DIP2B, Disco interacting B, Sus scrofa [A0A5G2Q7V8]

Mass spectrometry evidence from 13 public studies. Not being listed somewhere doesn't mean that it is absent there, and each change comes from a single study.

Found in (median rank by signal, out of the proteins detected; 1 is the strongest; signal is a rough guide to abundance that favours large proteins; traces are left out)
* caudate nucleus	rank 840 of 5100 (1 study)
* anterior pituitary cells	rank 1000 of 6400 (1 study)
* cerebral cortex	rank 1100 of 4600 (1 study)
* pancreas	rank 1800 of 6500 (2 studies, 1500 to 2100)
* endometrium	rank 2200 of 5100 (1 study)
* left atrium	rank 2700 of 5200 (1 study)
* left ventricle	rank 2700 of 5000 (1 study)
* proximal colon	rank 2400 of 3500 (1 study)
* right ventricle	rank 2900 of 5000 (1 study)
* right atrium	rank 3000 of 5200 (1 study)
* lung	rank 3400 of 6100 (1 study)
* lung	rank 3100 of 4600 (1 study)
* liver	rank 3700 of 5600 (1 study)
* pancreatic ductal organoids	rank 4800 of 8300 (1 study)

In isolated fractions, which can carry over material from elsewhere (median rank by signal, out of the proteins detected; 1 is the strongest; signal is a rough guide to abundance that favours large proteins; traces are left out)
* seminal plasma, extracellular vesicles	rank 130 of 1800 (1 study)

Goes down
* longissimus dorsi muscle of small-body Lijiang pigs | 6 months vs 0 months old, small-body Lijiang pigs | 1.9x (n=3)